# AOX3 – Aldehyde oxidase 3, isoform A, Drosophila melanogaster

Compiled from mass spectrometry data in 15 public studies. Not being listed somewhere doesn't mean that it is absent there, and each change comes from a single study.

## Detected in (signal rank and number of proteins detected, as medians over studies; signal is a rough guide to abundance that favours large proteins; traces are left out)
- testis  rank 530 of 5700 (1 study)
- embryo  rank 370 of 1600 (1 study)
- whole body  rank 830 of 4300 (2 studies, 530 to 1100)
- head  rank 1000 of 5300 (3 studies, 400 to 1200)
- midgut  rank 620 of 1400 (3 studies, 180 to 830)
- larva  rank 1500 of 5100 (2 studies, 1100 to 1900)
- flight muscle  rank 1000 of 2200 (1 study)
- prepupa  rank 2100 of 6900 (1 study)

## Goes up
- fat body of third instar Drosophila melanogaster larvae; POLγ exonuclease-deficient mtDNA mutator vs tamas wild-type control: 2.4x (n=4)

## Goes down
- dissected guts of adult male Drosophila melanogaster; P. entomophila infection (16 h) vs uninfected: 1.6x (n=5)
- dissected guts of adult female Drosophila melanogaster; P. entomophila infection (16 h) vs uninfected: 2.2x (n=5)

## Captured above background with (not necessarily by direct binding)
- immunoprecipitates from synaptosome preparations of adult Drosophila melanogaster heads; anti-BRP immunoprecipitation vs IgG control: 6.8x (n=4)

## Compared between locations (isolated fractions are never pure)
- Drosophila melanogaster; jump muscle vs flight muscle: 1.6x lower (n=2)